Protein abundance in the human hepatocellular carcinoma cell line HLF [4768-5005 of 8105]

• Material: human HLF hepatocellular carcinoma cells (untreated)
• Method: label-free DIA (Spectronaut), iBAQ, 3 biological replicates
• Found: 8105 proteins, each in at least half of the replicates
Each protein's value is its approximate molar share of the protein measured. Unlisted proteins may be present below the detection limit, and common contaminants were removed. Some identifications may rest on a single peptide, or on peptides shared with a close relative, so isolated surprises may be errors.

4768. STX16 (Syntaxin-16) [5.5 ppm]
4769. EML2 (Echinoderm microtubule-associated protein-like 2) [5.5 ppm]
4770. AMOTL2 (Angiomotin-like protein 2) [5.5 ppm]
4771. POLR3A (DNA-directed RNA polymerase III subunit RPC1) [5.5 ppm]
4772. GTF2E1 (General transcription factor IIE subunit 1) [5.5 ppm]
4773. PHF3 (PHD finger protein 3) [5.5 ppm]
4774. AP3M2 (AP-3 complex subunit mu-2) [5.5 ppm]
4775. EPHA5 (Ephrin type-A receptor 5) [5.5 ppm]
4776. UXS1 (UDP-glucuronic acid decarboxylase 1) [5.5 ppm]
4777. DMAC2 (Distal membrane-arm assembly complex protein 2) [5.5 ppm]
4778. COL6A1 (Collagen alpha-1(VI) chain) [5.5 ppm]
4779. CAV2 (Caveolin-2) [5.5 ppm]
4780. OSBPL11 (Oxysterol-binding protein-related protein 11) [5.5 ppm]
4781. SBNO1 (Protein strawberry notch homolog 1) [5.5 ppm]
4782. GFM2 (Ribosome-releasing factor 2, mitochondrial) [5.5 ppm]
4783. MORC3 (MORC family CW-type zinc finger protein 3) [5.5 ppm]
4784. FZD2 (Frizzled-2) [5.5 ppm]
4785. PIK3C2A (Phosphatidylinositol 4-phosphate 3-kinase C2 domain-containing subunit alpha) [5.5 ppm]
4786. ZMYND8 (MYND-type zinc finger-containing chromatin reader ZMYND8) [5.5 ppm]
4787. ELAVL2 (ELAV-like protein 2) [5.5 ppm]
4788. CYB561D2 (Transmembrane reductase CYB561D2) [5.5 ppm]
4789. CCDC88A (Girdin) [5.5 ppm]
4790. BRD2 (Bromodomain-containing protein 2) [5.5 ppm]
4791. CAMLG (Guided entry of tail-anchored proteins factor CAMLG) [5.5 ppm]
4792. VCAM1 (Vascular cell adhesion protein 1) [5.5 ppm]
4793. MED1 (Mediator of RNA polymerase II transcription subunit 1) [5.4 ppm]
4794. KDM8 (Bifunctional peptidase and arginyl-hydroxylase JMJD5) [5.4 ppm]
4795. MXRA7 (Matrix-remodeling-associated protein 7) [5.4 ppm]
4796. MAPKAPK3 (MAP kinase-activated protein kinase 3) [5.4 ppm]
4797. CNOT10 (CCR4-NOT transcription complex subunit 10) [5.4 ppm]
4798. MFN1 (Mitofusin-1) [5.4 ppm]
4799. R3HDM1 (R3H domain-containing protein 1) [5.4 ppm]
4800. ARMC9 (LisH domain-containing protein ARMC9) [5.4 ppm]
4801. SMARCAL1 (SWI/SNF-related matrix-associated actin-dependent regulator of chromatin subfamily A-like protein 1) [5.4 ppm]
4802. ABCC1 (Multidrug resistance-associated protein 1) [5.4 ppm]
4803. TIMELESS (Protein timeless homolog) [5.4 ppm]
4804. RASAL2 (Ras GTPase-activating protein nGAP) [5.4 ppm]
4805. LGALSL (Galectin-related protein) [5.4 ppm]
4806. RPS6KB1 (Ribosomal protein S6 kinase beta-1) [5.4 ppm]
4807. RSRC1 (Serine/Arginine-related protein 53) [5.4 ppm]
4808. HSCB (Iron-sulfur cluster co-chaperone protein HscB) [5.4 ppm]
4809. BSDC1 (BSD domain-containing protein 1) [5.4 ppm]
4810. AKAP1 (A-kinase anchor protein 1, mitochondrial) [5.4 ppm]
4811. CAPN7 (Calpain-7) [5.4 ppm]
4812. MAP3K7 (Mitogen-activated protein kinase kinase kinase 7) [5.4 ppm]
4813. ALKBH2 (DNA oxidative demethylase ALKBH2) [5.4 ppm]
4814. LDAH (Lipid droplet-associated hydrolase) [5.4 ppm]
4815. HSP90AB2P (Putative heat shock protein HSP 90-beta 2) [5.4 ppm]
4816. ERBB2 (Receptor tyrosine-protein kinase erbB-2) [5.4 ppm]
4817. KDSR (3-ketodihydrosphingosine reductase) [5.4 ppm]
4818. BCR (Breakpoint cluster region protein) [5.4 ppm]
4819. TBP (TATA-box-binding protein) [5.4 ppm]
4820. TMEM201 (Transmembrane protein 201) [5.4 ppm]
4821. THY1 (Thy-1 membrane glycoprotein) [5.4 ppm]
4822. BRAP (BRCA1-associated protein) [5.3 ppm]
4823. CCDC90B (Coiled-coil domain-containing protein 90B, mitochondrial) [5.3 ppm]
4824. HAUS8 (HAUS augmin-like complex subunit 8) [5.3 ppm]
4825. ALKBH7 (Alpha-ketoglutarate-dependent dioxygenase alkB homolog 7, mitochondrial) [5.3 ppm]
4826. PEX3 (Peroxisomal biogenesis factor 3) [5.3 ppm]
4827. OGFOD3 (2-oxoglutarate and iron-dependent oxygenase domain-containing protein 3) [5.3 ppm]
4828. PARP14 (Protein mono-ADP-ribosyltransferase PARP14) [5.3 ppm]
4829. ZCRB1 (Zinc finger CCHC-type and RNA-binding motif-containing protein 1) [5.3 ppm]
4830. USP28 (Ubiquitin carboxyl-terminal hydrolase 28) [5.3 ppm]
4831. SLC35E1 (Solute carrier family 35 member E1) [5.3 ppm]
4832. RAB27A (Ras-related protein Rab-27A) [5.3 ppm]
4833. LPGAT1 (Acyl-CoA:lysophosphatidylglycerol acyltransferase 1) [5.3 ppm]
4834. CUEDC2 (CUE domain-containing protein 2) [5.3 ppm]
4835. AVEN (Cell death regulator Aven) [5.3 ppm]
4836. CCNA2 (Cyclin-A2) [5.3 ppm]
4837. TAF6L (TAF6-like RNA polymerase II p300/CBP-associated factor-associated factor 65 kDa subunit 6L) [5.3 ppm]
4838. RNF31 (E3 ubiquitin-protein ligase RNF31) [5.3 ppm]
4839. SGF29 (SAGA-associated factor 29) [5.3 ppm]
4840. SNIP1 (Smad nuclear-interacting protein 1) [5.3 ppm]
4841. ORC3 (Origin recognition complex subunit 3) [5.3 ppm]
4842. ITGB5 (Integrin beta-5) [5.3 ppm]
4843. GPALPP1 (GPALPP motifs-containing protein 1) [5.3 ppm]
4844. PMS2 (Mismatch repair endonuclease PMS2) [5.3 ppm]
4845. TNPO2 (Transportin-2) [5.3 ppm]
4846. NUMBL (Numb-like protein) [5.3 ppm]
4847. SPICE1 (Spindle and centriole-associated protein 1) [5.3 ppm]
4848. CDK16 (Cyclin-dependent kinase 16) [5.3 ppm]
4849. GOLIM4 (Golgi integral membrane protein 4) [5.3 ppm]
4850. SAP130 (Histone deacetylase complex subunit SAP130) [5.2 ppm]
4851. RNF138 (E3 ubiquitin-protein ligase RNF138) [5.2 ppm]
4852. MOSPD2 (Motile sperm domain-containing protein 2) [5.2 ppm]
4853. NHEJ1 (Non-homologous end-joining factor 1) [5.2 ppm]
4854. MYO9B (Unconventional myosin-IXb) [5.2 ppm]
4855. PTX3 (Pentraxin-related protein PTX3) [5.2 ppm]
4856. POLR3D (DNA-directed RNA polymerase III subunit RPC4) [5.2 ppm]
4857. ZC3H7A (Zinc finger CCCH domain-containing protein 7A) [5.2 ppm]
4858. MTG2 (Mitochondrial ribosome-associated GTPase 2) [5.2 ppm]
4859. ATRIP (ATR-interacting protein) [5.2 ppm]
4860. GK (Glycerol kinase) [5.2 ppm]
4861. AFTPH (Aftiphilin) [5.2 ppm]
4862. USP4 (Ubiquitin carboxyl-terminal hydrolase 4) [5.2 ppm]
4863. SELENOH (Selenoprotein H) [5.2 ppm]
4864. GNB1L (Guanine nucleotide-binding protein subunit beta-like protein 1) [5.2 ppm]
4865. HSP90AA5P (Putative heat shock protein HSP 90-alpha A5) [5.2 ppm]
4866. GPC1 (Glypican-1) [5.2 ppm]
4867. WDR11 (WD repeat-containing protein 11) [5.2 ppm]
4868. FAM210A (Protein FAM210A) [5.2 ppm]
4869. BOD1L1 (Biorientation of chromosomes in cell division protein 1-like 1) [5.2 ppm]
4870. RP9 (Retinitis pigmentosa 9 protein) [5.2 ppm]
4871. AHR (Aryl hydrocarbon receptor) [5.2 ppm]
4872. WDR45 (WD repeat domain phosphoinositide-interacting protein 4) [5.2 ppm]
4873. BTAF1 (TATA-binding protein-associated factor 172) [5.2 ppm]
4874. POLB (DNA polymerase beta) [5.2 ppm]
4875. MEF2D (Myocyte-specific enhancer factor 2D) [5.2 ppm]
4876. LPCAT3 (Lysophospholipid acyltransferase 5) [5.2 ppm]
4877. DICER1 (Endoribonuclease Dicer) [5.2 ppm]
4878. SIK3 (Serine/threonine-protein kinase SIK3) [5.2 ppm]
4879. GALK2 (N-acetylgalactosamine kinase) [5.2 ppm]
4880. CD81 (CD81 antigen) [5.2 ppm]
4881. TENT4B (Terminal nucleotidyltransferase 4B) [5.2 ppm]
4882. RRM2B (Ribonucleoside-diphosphate reductase subunit M2 B) [5.2 ppm]
4883. NUB1 (NEDD8 ultimate buster 1) [5.2 ppm]
4884. FAM241B (Protein FAM241B) [5.2 ppm]
4885. SCLY (Selenocysteine lyase) [5.2 ppm]
4886. TRIM65 (E3 ubiquitin-protein ligase TRIM65) [5.1 ppm]
4887. C1orf50 (Uncharacterized protein C1orf50) [5.1 ppm]
4888. RAB39B (Ras-related protein Rab-39B) [5.1 ppm]
4889. SAC3D1 (SAC3 domain-containing protein 1) [5.1 ppm]
4890. BPGM (Bisphosphoglycerate mutase) [5.1 ppm]
4891. POMK (Protein O-mannose kinase) [5.1 ppm]
4892. GLT8D1 (Glycosyltransferase 8 domain-containing protein 1) [5.1 ppm]
4893. EYA3 (Protein phosphatase EYA3) [5.1 ppm]
4894. HLA-H (Putative HLA class I histocompatibility antigen, alpha chain H) [5.1 ppm]
4895. COL6A2 (Collagen alpha-2(VI) chain) [5.1 ppm]
4896. SMARCA2 (SWI/SNF-related matrix-associated actin-dependent regulator of chromatin subfamily A member 2) [5.1 ppm]
4897. KNL1 (Outer kinetochore KNL1 complex subunit KNL1) [5.1 ppm]
4898. DDA1 (DET1- and DDB1-associated protein 1) [5.1 ppm]
4899. CHML (Rab proteins geranylgeranyltransferase component A 2) [5.1 ppm]
4900. CCNT1 (Cyclin-T1) [5.1 ppm]
4901. CTU1 (Cytoplasmic tRNA 2-thiolation protein 1) [5.1 ppm]
4902. TNS1 (Tensin-1) [5.1 ppm]
4903. CASC3 (Protein CASC3) [5.1 ppm]
4904. HSD17B7 (3-keto-steroid reductase/17-beta-hydroxysteroid dehydrogenase 7) [5.1 ppm]
4905. IMPDH1 (Inosine-5'-monophosphate dehydrogenase 1) [5.1 ppm]
4906. SDHAF3 (Succinate dehydrogenase assembly factor 3, mitochondrial) [5.1 ppm]
4907. FAT1 (Protocadherin Fat 1) [5.1 ppm]
4908. SUDS3 (Sin3 histone deacetylase corepressor complex component SDS3) [5.1 ppm]
4909. DNM1 (Dynamin-1) [5.1 ppm]
4910. SUV39H1 (Histone-lysine N-methyltransferase SUV39H1) [5.1 ppm]
4911. HDAC3 (Histone deacetylase 3) [5.1 ppm]
4912. RBBP6 (E3 ubiquitin-protein ligase RBBP6) [5 ppm]
4913. OSBPL2 (Oxysterol-binding protein-related protein 2) [5 ppm]
4914. CFAP410 (Cilia- and flagella-associated protein 410) [5 ppm]
4915. CTIF (CBP80/20-dependent translation initiation factor) [5 ppm]
4916. CWC25 (Pre-mRNA-splicing factor CWC25 homolog) [5 ppm]
4917. C1GALT1 (Glycoprotein-N-acetylgalactosamine 3-beta-galactosyltransferase 1) [5 ppm]
4918. C19orf47 (Uncharacterized protein C19orf47) [5 ppm]
4919. CALCOCO1 (Calcium-binding and coiled-coil domain-containing protein 1) [5 ppm]
4920. VARS2 (Valine--tRNA ligase, mitochondrial) [5 ppm]
4921. TSC2 (Tuberin) [5 ppm]
4922. FRMD4A (FERM domain-containing protein 4A) [5 ppm]
4923. PTPRM (Receptor-type tyrosine-protein phosphatase mu) [5 ppm]
4924. UBIAD1 (UbiA prenyltransferase domain-containing protein 1) [5 ppm]
4925. PIK3R4 (Phosphoinositide 3-kinase regulatory subunit 4) [5 ppm]
4926. CDC7 (Cell division cycle 7-related protein kinase) [5 ppm]
4927. SDHAF2 (Succinate dehydrogenase assembly factor 2, mitochondrial) [5 ppm]
4928. HDHD3 (Haloacid dehalogenase-like hydrolase domain-containing protein 3) [5 ppm]
4929. SEC14L2 (SEC14-like protein 2) [5 ppm]
4930. TRIM3 (Tripartite motif-containing protein 3) [5 ppm]
4931. LDB1 (LIM domain-binding protein 1) [5 ppm]
4932. MED27 (Mediator of RNA polymerase II transcription subunit 27) [5 ppm]
4933. ME3 (NADP-dependent malic enzyme, mitochondrial) [5 ppm]
4934. EEF1AKMT2 (EEF1A lysine methyltransferase 2) [5 ppm]
4935. POLR3B (DNA-directed RNA polymerase III subunit RPC2) [4.9 ppm]
4936. KNTC1 (Kinetochore-associated protein 1) [4.9 ppm]
4937. CTDSP1 (Carboxy-terminal domain RNA polymerase II polypeptide A small phosphatase 1) [4.9 ppm]
4938. FRYL (Protein furry homolog-like) [4.9 ppm]
4939. PRPF18 (Pre-mRNA-splicing factor 18) [4.9 ppm]
4940. TRIM33 (E3 ubiquitin-protein ligase TRIM33) [4.9 ppm]
4941. SAMD1 (Sterile alpha motif domain-containing protein 1) [4.9 ppm]
4942. CHTF8 (Chromosome transmission fidelity protein 8 homolog) [4.9 ppm]
4943. PIP4P1 (Type 1 phosphatidylinositol 4,5-bisphosphate 4-phosphatase) [4.9 ppm]
4944. TSEN54 (tRNA-splicing endonuclease subunit Sen54) [4.9 ppm]
4945. EEF1AKMT4 (EEF1A lysine methyltransferase 4) [4.9 ppm]
4946. SMC5 (Structural maintenance of chromosomes protein 5) [4.9 ppm]
4947. CAMSAP2 (Calmodulin-regulated spectrin-associated protein 2) [4.9 ppm]
4948. CTDSPL2 (CTD small phosphatase-like protein 2) [4.9 ppm]
4949. DYNLT3 (Dynein light chain Tctex-type 3) [4.9 ppm]
4950. SYNC (Syncoilin) [4.9 ppm]
4951. WDR41 (WD repeat-containing protein 41) [4.9 ppm]
4952. PTPRF (Receptor-type tyrosine-protein phosphatase F) [4.9 ppm]
4953. EIF4ENIF1 (Eukaryotic translation initiation factor 4E transporter) [4.9 ppm]
4954. CLCN7 (H(+)/Cl(-) exchange transporter 7) [4.9 ppm]
4955. ALKBH4 (Alpha-ketoglutarate-dependent dioxygenase alkB homolog 4) [4.9 ppm]
4956. TACC2 (Transforming acidic coiled-coil-containing protein 2) [4.9 ppm]
4957. TOP3A (DNA topoisomerase 3-alpha) [4.9 ppm]
4958. GGA3 (ADP-ribosylation factor-binding protein GGA3) [4.9 ppm]
4959. QSOX2 (Sulfhydryl oxidase 2) [4.9 ppm]
4960. TRNAU1AP (tRNA selenocysteine 1-associated protein 1) [4.9 ppm]
4961. ALDH3B1 (Aldehyde dehydrogenase family 3 member B1) [4.9 ppm]
4962. NAXD (ATP-dependent (S)-NAD(P)H-hydrate dehydratase) [4.9 ppm]
4963. CD109 (CD109 antigen) [4.8 ppm]
4964. XPO4 (Exportin-4) [4.8 ppm]
4965. MAP2K7 (Dual specificity mitogen-activated protein kinase kinase 7) [4.8 ppm]
4966. SNX24 (Sorting nexin-24) [4.8 ppm]
4967. SYNRG (Synergin gamma) [4.8 ppm]
4968. AGA (N(4)-(beta-N-acetylglucosaminyl)-L-asparaginase) [4.8 ppm]
4969. CARNMT1 (Carnosine N-methyltransferase) [4.8 ppm]
4970. GGACT (Gamma-glutamylaminecyclotransferase) [4.8 ppm]
4971. SPPL2A (Signal peptide peptidase-like 2A) [4.8 ppm]
4972. ZNF281 (Zinc finger protein 281) [4.8 ppm]
4973. UNC13B (Protein unc-13 homolog B) [4.8 ppm]
4974. PRKD2 (Serine/threonine-protein kinase D2) [4.8 ppm]
4975. PITPNM1 (Membrane-associated phosphatidylinositol transfer protein 1) [4.8 ppm]
4976. ZNF92 (Zinc finger protein 92) [4.8 ppm]
4977. HDAC7 (Histone deacetylase 7) [4.8 ppm]
4978. NUP42 (Nucleoporin NUP42) [4.8 ppm]
4979. TAF12 (Transcription initiation factor TFIID subunit 12) [4.8 ppm]
4980. PYCR1 (Pyrroline-5-carboxylate reductase 1, mitochondrial) [4.8 ppm]
4981. DCP1A (mRNA-decapping enzyme 1A) [4.8 ppm]
4982. RUFY2 (RUN and FYVE domain-containing protein 2) [4.8 ppm]
4983. DHX34 (Probable ATP-dependent RNA helicase DHX34) [4.8 ppm]
4984. SAMD4B (Protein Smaug homolog 2) [4.8 ppm]
4985. CWF19L2 (CWF19-like protein 2) [4.8 ppm]
4986. PARP12 (Protein mono-ADP-ribosyltransferase PARP12) [4.8 ppm]
4987. MORC2 (ATPase MORC2) [4.8 ppm]
4988. GGA1 (ADP-ribosylation factor-binding protein GGA1) [4.8 ppm]
4989. RFX1 (MHC class II regulatory factor RFX1) [4.8 ppm]
4990. RARS2 (Probable arginine--tRNA ligase, mitochondrial) [4.8 ppm]
4991. DTX3L (E3 ubiquitin-protein ligase DTX3L) [4.8 ppm]
4992. AFF4 (AF4/FMR2 family member 4) [4.8 ppm]
4993. SLC30A9 (Proton-coupled zinc antiporter SLC30A9, mitochondrial) [4.8 ppm]
4994. BBS1 (BBSome complex member BBS1) [4.8 ppm]
4995. BAZ2A (Bromodomain adjacent to zinc finger domain protein 2A) [4.8 ppm]
4996. LIMCH1 (LIM and calponin homology domains-containing protein 1) [4.8 ppm]
4997. TMLHE (Trimethyllysine dioxygenase, mitochondrial) [4.7 ppm]
4998. ANTXR1 (Anthrax toxin receptor 1) [4.7 ppm]
4999. PPP3CC (Serine/threonine-protein phosphatase 2B catalytic subunit gamma isoform) [4.7 ppm]
5000. ZMIZ2 (Zinc finger MIZ domain-containing protein 2) [4.7 ppm]
5001. RYBP (RING1 and YY1-binding protein) [4.7 ppm]
5002. EPN3 (Epsin-3) [4.7 ppm]
5003. FPGT (Fucose-1-phosphate guanylyltransferase) [4.7 ppm]
5004. ZCCHC9 (Zinc finger CCHC domain-containing protein 9) [4.7 ppm]
5005. MRTFA (Myocardin-related transcription factor A) [4.7 ppm]